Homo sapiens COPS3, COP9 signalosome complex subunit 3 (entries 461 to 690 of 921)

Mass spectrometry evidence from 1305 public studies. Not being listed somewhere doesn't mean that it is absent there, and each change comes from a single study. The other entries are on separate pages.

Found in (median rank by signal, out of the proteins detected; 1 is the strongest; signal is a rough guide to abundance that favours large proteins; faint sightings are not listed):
• coronary artery endothelial cells; no. 1200 of 3100 (3 studies, 1100 to 1400)
• naive B cells; no. 1300 of 3300 (2 studies, 910 to 1600)
• adipose-derived stem cells; no. 1200 of 3100 (1 study)
• MEL202 R625G-DEG cells; no. 2000 of 7900 (1 study)
• right atrial appendage; no. 1400 of 3900 (1 study)
• femoral artery; no. 1400 of 3600 (1 study)
• H226 cells; no. 1300 of 3100 (1 study)
• skin-derived mast cells; no. 1400 of 4100 (1 study)
• MOLM-13 cells; no. 1700 of 5800 (3 studies, 440 to 2100)
• hepatocyte-like cells; no. 1300 of 3300 (1 study)
• left ventricle myocardium; no. 1200 of 2700 (2 studies, 810 to 1500)
• LN-229 cells; no. 1200 of 2900 (1 study)
• HFE cells; no. 920 of 1700 (1 study)
• MEG-01 cells; no. 1900 of 7300 (2 studies, 1500 to 2300)
• cancer-associated fibroblasts; no. 1800 of 6700 (2 studies, 1700 to 2000)
• exocrine pancreas; no. 1700 of 5800 (2 studies, 1500 to 1900)
• urothelial tumor cells; no. 1400 of 3700 (1 study)
• T47D cells; no. 1600 of 4800 (7 studies, 960 to 2000)
• valve interstitial cells; no. 2000 of 7600 (1 study)
• iPSC-derived cardiac cells; no. 1900 of 6800 (1 study)
• RD cells (Homo sapiens with Enterovirus A71); no. 1200 of 2600 (1 study)
• HGEK-16 gingival keratinocytes; no. 1300 of 3100 (1 study)
• Hs 578T cells; no. 1700 of 5600 (2 studies, 1400 to 2000)
• sonicate fluid; no. 1200 of 2700 (1 study)
• urothelial tumoroids; no. 1400 of 3800 (1 study)
• iPSC-derived podocytes; no. 1300 of 3400 (1 study)
• enteroids; no. 1800 of 6300 (1 study)
• UPMD2 cells; no. 1300 of 3200 (1 study)
• ARPE-19 cells; no. 1900 of 6600 (2 studies, 1500 to 2200)
• RS4;11 cells; no. 1800 of 5800 (1 study)
• myoblasts; no. 1200 of 2700 (2 studies, 1100 to 1300)
• ovarian tumor; no. 2000 of 7300 (3 studies, 1600 to 2100)
• myotubes; no. 1400 of 3500 (2 studies, 1300 to 1400)
• pluripotent stem cells; no. 1700 of 5600 (1 study)
• anus; no. 1200 of 2600 (1 study)
• gastric tumor stroma; no. 910 of 1500 (1 study)
• blastocyst; no. 1800 of 5800 (1 study)
• NCI-H1568 cells; no. 2000 of 7200 (1 study)
• pancreatic islets; no. 1600 of 4700 (3 studies, 1500 to 1700)
• CD8+ CAR-T cells; no. 1800 of 6400 (1 study)
• thrombus; no. 1100 of 2300 (1 study)
• TT cells; no. 2100 of 8100 (1 study)
• skeletal muscle; no. 1100 of 2200 (13 studies, middle half 970 to 1200)
• SUIT-2 cells; no. 1100 of 2300 (2 studies)
• KG-1a cells; no. 1800 of 6000 (1 study)
• bronchial epithelial cells; no. 1400 of 3700 (3 studies, 1100 to 1900)
• frontal lobe; no. 1300 of 3000 (1 study)
• aortic endothelial cells; no. 1800 of 6100 (2 studies, 1800 to 1900)
• anterior lens capsule; no. 1700 of 5500 (1 study)
• AGS cells; no. 1700 of 5300 (3 studies, 1300 to 2300)
• pericytes (Homo sapiens with Human immunodeficiency virus 1 with Severe acute respiratory syndrome coronavirus 2); no. 1900 of 6500 (1 study)
• SaOS-2 cells; no. 1700 of 5400 (2 studies, 1100 to 2300)
• kidney organoids; no. 1500 of 3800 (2 studies, 1400 to 1500)
• NT2-D1 cells; no. 1600 of 4800 (1 study)
• acute myeloid leukemia cells; no. 1500 of 4300 (1 study)
• NCI-H838 cells; no. 1300 of 3100 (1 study)
• HCC1937 cells; no. 1500 of 4100 (1 study)
• olfactory neuroepithelial cells; no. 1300 of 2900 (1 study)
• H292 cells; no. 970 of 1700 (1 study)
• pelvis; no. 1800 of 5400 (1 study)
• HK-2 cells; no. 1600 of 4600 (2 studies, 980 to 2200)
• cardiac organoids; no. 1700 of 5200 (2 studies, 1400 to 2100)
• 3D bone model; no. 1400 of 3300 (1 study)
• MDA-MB-415 cells; no. 1500 of 4000 (1 study)
• SK-N-SH cells (Homo sapiens with Japanese encephalitis virus); no. 1300 of 3200 (1 study)
• PC-3 and PC-3M cells; no. 1200 of 2600 (1 study)
• HepG2 cells; no. 1900 of 6200 (19 studies, middle half 1500 to 2200)
• urinary bladder; no. 1600 of 4600 (1 study)
• ME-1 cells; no. 1800 of 5800 (1 study)
• conventional CD4+ T cells; no. 1300 of 3000 (1 study)
• THP-1 cells (Homo sapiens with Mycobacterium marinum); no. 1300 of 3100 (1 study)
• intestinal epithelial cell monolayers; no. 1800 of 5500 (1 study)
• SK-N-SH cells (Homo sapiens with West Nile virus); no. 1400 of 3200 (1 study)
• pancreatic cancer cell lines; no. 1400 of 3500 (1 study)
• HaCaT cells; no. 1700 of 4900 (6 studies, 820 to 2100)
• iPSC-derived dopaminergic neurons; no. 2300 of 8800 (1 study)
• CD8+ T cells; no. 1300 of 2600 (3 studies, 920 to 1400)
• pancreatic tumor; no. 2200 of 8200 (2 studies, 1800 to 2600)
• hippocampus; no. 1600 of 4100 (4 studies, 520 to 1700)
• 451Lu cells; no. 1500 of 4000 (1 study)
• Huh7 cells (Homo sapiens with MERS coronavirus); no. 2000 of 6900 (1 study)
• brainstem organoids; no. 1400 of 3000 (1 study)
• subcutaneous adipose tissue; no. 1400 of 3100 (4 studies, 980 to 2100)
• NCI-H660 cells; no. 2400 of 9500 (1 study)
• Flp-In T-REx 293 cells; no. 2200 of 8300 (1 study)
• H460 cells; no. 1700 of 4800 (2 studies, 1500 to 1900)
• bone marrow plasma cells; no. 1700 of 4900 (2 studies, 1400 to 2100)
• ABC-1 cells; no. 1400 of 3300 (1 study)
• LM2 cells; no. 2100 of 7400 (1 study)
• hepatic stellate cells; no. 2000 of 6400 (1 study)
• iPS cells; no. 1500 of 3800 (4 studies, 1200 to 1900)
• SU-DIPGXIII cells; no. 1300 of 2600 (1 study)
• regulatory T cells; no. 1400 of 3100 (1 study)
• Huh7 cells (Homo sapiens with Dengue virus); no. 1100 of 1800 (1 study)
• differentiated neurons; no. 1400 of 3200 (1 study)
• iPSC-derived microglia; no. 2000 of 6700 (2 studies, 1600 to 2400)
• visceral adipose tissue; no. 990 of 1600 (1 study)
• endothelial colony forming cells; no. 2300 of 8300 (1 study)
• coronary artery smooth muscle cells; no. 1500 of 3600 (2 studies)
• pericytes (Homo sapiens with Severe acute respiratory syndrome coronavirus 2); no. 2000 of 6500 (1 study)
• epidermis; no. 1200 of 2300 (3 studies, 740 to 1200)
• tonsil; no. 1500 of 3600 (2 studies, 920 to 2100)
• C1R cells; no. 1200 of 2200 (1 study)
• Huh1 cells; no. 1900 of 5900 (2 studies, 1900 to 2000)
• T2 cells; no. 1700 of 4700 (1 study)
• iPSC-derived midbrain progenitor cells; no. 2000 of 6700 (1 study)
• JSQ-3 cells; no. 1400 of 3300 (1 study)
• CD3+ T cells; no. 1400 of 3100 (1 study)
• AML cells; no. 1900 of 5800 (4 studies, 1700 to 2900)
• RH36 cells; no. 1600 of 4300 (1 study)
• BxPC-3 cells; no. 1500 of 3300 (3 studies, 1100 to 1500)
• glomeruli; no. 1600 of 4000 (2 studies, 1100 to 2000)
• UM-UC-3 cells; no. 1600 of 4100 (2 studies, 1200 to 2100)
• lung tumor; no. 1700 of 4700 (5 studies, 1300 to 2600)
• SCC-25 cells; no. 1400 of 3300 (1 study)
• KM12 cells; no. 1900 of 5500 (2 studies, 1300 to 2500)
• tear fluid; no. 1400 of 3000 (3 studies, 960 to 1800)
• CFPAC-1 cells; no. 1200 of 2200 (2 studies)
• UPMM2 cells; no. 1400 of 3000 (1 study)
• 786-O cells; no. 1200 of 2200 (1 study)
• aortic smooth muscle cells; no. 1800 of 5300 (1 study)
• A549 cells (Homo sapiens with Severe acute respiratory syndrome coronavirus 2); no. 1600 of 4100 (4 studies, 1400 to 1900)
• jejunal enteroids; no. 2100 of 6700 (1 study)
• amnion; no. 1200 of 2100 (1 study)
• HPAC cells; no. 1300 of 2400 (3 studies, 1000 to 1300)
• skull bone marrow; no. 1700 of 4300 (1 study)
• foreskin fibroblasts; no. 1400 of 3000 (3 studies, 1000 to 1400)
• SK-N-SH cells; no. 1500 of 3300 (1 study)
• transplanted colon organoids; no. 1800 of 4700 (1 study)
• pancreas; no. 1700 of 4500 (5 studies, 1500 to 2100)
• colon; no. 1700 of 4400 (6 studies, 840 to 2600)
• epithelial cells; no. 1400 of 2900 (1 study)
• iPSC-derived retinal pigment epithelium; no. 2200 of 7600 (1 study)
• brown adipocytes; no. 1400 of 3100 (1 study)
• OE19 cells; no. 1500 of 3200 (1 study)
• internal thoracic artery endothelial cells; no. 1400 of 3000 (1 study)
• colon goblet cells; no. 2100 of 6800 (1 study)
• LGG275 astrocytoma cells; no. 1900 of 5300 (1 study)
• OV231 cells; no. 2200 of 7200 (1 study)
• BT40 cells; no. 1800 of 4600 (1 study)
• OE33 cells; no. 1800 of 4600 (2 studies, 1700 to 1800)
• platelets; no. 1500 of 3100 (5 studies, 860 to 2200)
• fibroblasts (Homo sapiens with Human betaherpesvirus 5); no. 2200 of 6900 (1 study)
• HSC-6 cells; no. 1500 of 3200 (1 study)
• monocytes; no. 1400 of 2900 (4 studies, 1100 to 1600)
• liver spheroids; no. 2000 of 5900 (1 study)
• skin; no. 1700 of 4200 (6 studies, 560 to 2300)
• C-28/I2 cells; no. 1600 of 3800 (1 study)
• lung; no. 1500 of 3400 (9 studies, middle half 1400 to 1800)
• monocyte-derived macrophages; no. 1900 of 5000 (8 studies, middle half 1600 to 2600)
• Hs 766T cells; no. 1300 of 2400 (2 studies, 1200 to 1400)
• HCT-15 cells; no. 2000 of 5900 (2 studies, 1500 to 2600)
• gastric tumor tissue; no. 1000 of 1500 (1 study)
• white matter; no. 1600 of 3600 (3 studies, 1300 to 1600)
• prostate tumor xenograft; no. 1000 of 1500 (1 study)
• esophagus; no. 1800 of 4600 (4 studies, 740 to 2300)
• tumor; no. 2100 of 6200 (1 study)
• thymus; no. 1500 of 3100 (1 study)
• DKFZ-BT66 cells; no. 2000 of 5700 (1 study)
• peripheral blood mononuclear cells; no. 2100 of 5900 (5 studies, 1100 to 3700)
• OMM2.5 cells; no. 1600 of 3400 (1 study)
• umbilical cord blood; no. 1300 of 2200 (1 study)
• Patu-T cells; no. 1400 of 2800 (1 study)
• QH cells; no. 1600 of 3500 (1 study)
• patient-derived glioblastoma cells; no. 1700 of 4100 (1 study)
• SK-OV-3 cells; no. 1800 of 4400 (4 studies, 1300 to 2400)
• Calu-3 cells; no. 2400 of 7400 (2 studies, 1900 to 2800)
• WM-266-4 cells; no. 1400 of 2500 (1 study)
• SK-N-SH cells (Homo sapiens with Severe acute respiratory syndrome coronavirus 2); no. 1900 of 4600 (1 study)
• LNCaP-abl cells; no. 1200 of 1900 (1 study)
• iPSC-derived astrocytes; no. 2300 of 6800 (4 studies, 1000 to 3600)
• adipose tissue mast cells; no. 1500 of 3000 (1 study)
• breast tumor; no. 1800 of 4400 (6 studies, 1400 to 3100)
• H1975 cells; no. 1500 of 3000 (1 study)
• Huh7 cells (Homo sapiens with SARS coronavirus); no. 2200 of 6500 (1 study)
• chronic lymphocytic leukemia cells; no. 1700 of 3800 (3 studies, 1300 to 2000)
• Tig120 fibroblasts; no. 1600 of 3500 (1 study)
• skin mast cells; no. 1500 of 2900 (1 study)
• RPTEC/TERT1 cells; no. 1600 of 3300 (2 studies)
• semen; no. 1200 of 1800 (1 study)
• AC16 cells (Homo sapiens with Severe acute respiratory syndrome coronavirus 2); no. 1900 of 4400 (1 study)
• HPAF-II cells; no. 1700 of 3800 (2 studies, 1200 to 2300)
• pancreatic cancer cells; no. 2200 of 6300 (3 studies, 2000 to 2300)
• PANC-1 and stellate cell co-culture; no. 1300 of 2200 (1 study)
• pancreatic stroma; no. 1300 of 2000 (1 study)
• liver metastasis; no. 2400 of 7000 (1 study)
• astrocytes; no. 2000 of 4800 (2 studies, 1800 to 2200)
• brain microvascular endothelial cells; no. 2000 of 4900 (5 studies, 1400 to 2300)
• seminal vesicle; no. 1200 of 1800 (1 study)
• Capan-2 cells; no. 1400 of 2400 (3 studies, 1300 to 2100)
• CuFi-5 cells; no. 1700 of 3700 (1 study)
• substantia nigra; no. 2000 of 5000 (2 studies, 880 to 3200)
• glioblastoma tumor; no. 1600 of 3100 (1 study)
• BJ fibroblasts; no. 1400 of 2500 (1 study)
• NCH82 cells; no. 1500 of 2600 (1 study)
• low-density neutrophils; no. 1600 of 3200 (1 study)
• aortic valve; no. 1800 of 3800 (1 study)
• left atrial appendage; no. 1300 of 2200 (1 study)
• vertebra; no. 2200 of 5700 (1 study)
• intrahepatic cholangiocarcinoma cell lines; no. 1500 of 2700 (1 study)
• colorectal tumor; no. 1800 of 4000 (5 studies, 1800 to 3100)
• olfactory mucosa; no. 1700 of 3300 (1 study)
• neutrophils; no. 1500 of 2900 (5 studies, 1200 to 2400)
• MAST109 cells; no. 2700 of 8700 (1 study)
• colon organoids; no. 1700 of 3300 (3 studies, 1200 to 2200)
• iPSC-derived macrophages; no. 2100 of 5300 (3 studies, 1200 to 2500)
• Caco-2 cells; no. 2100 of 5200 (5 studies, 1300 to 2500)
• glioblastoma primary cells; no. 1600 of 3200 (1 study)
• KYSE-270 cells; no. 2600 of 8300 (1 study)
• cartilage chondrocytes; no. 1600 of 3100 (1 study)
• SiHa cells (Homo sapiens with Human papillomavirus type 16); no. 1800 of 3900 (1 study)
• SW480 and SW620 cells; no. 1800 of 3700 (1 study)
• head and neck squamous cell carcinoma tumor; no. 2800 of 9200 (1 study)
• NUGC cells; no. 1400 of 2200 (1 study)
• H1944 cells; no. 1500 of 2700 (1 study)
• DKFZ-BT40 cells; no. 2200 of 5600 (1 study)
• stem cell-derived islets; no. 2000 of 4700 (1 study)
• microglia; no. 2500 of 7200 (1 study)
• astrocytes (Homo sapiens with Human immunodeficiency virus 1 with Severe acute respiratory syndrome coronavirus 2); no. 2200 of 5600 (1 study)
• BeWo b30 cells; no. 1900 of 4000 (1 study)
• SQ20B cells; no. 1700 of 3200 (1 study)
• monocytes (Homo sapiens with Zika virus); no. 1600 of 2800 (1 study)
• NIH:OVCAR-3 cells; no. 2100 of 4900 (1 study)
• hESC-derived organoids; no. 2500 of 7200 (1 study)
• adrenal gland; no. 2400 of 6300 (3 studies, 1100 to 2900)
• bone marrow leukemic blasts; no. 1400 of 2200 (1 study)
• HCCLM3 cells; no. 2300 of 5800 (1 study)
• astrocytes (Homo sapiens with Severe acute respiratory syndrome coronavirus 2); no. 2300 of 5600 (1 study)
• HepaRG cells; no. 1400 of 2300 (2 studies, 1400 to 1500)
• liver; no. 2100 of 4800 (17 studies, middle half 1800 to 2300)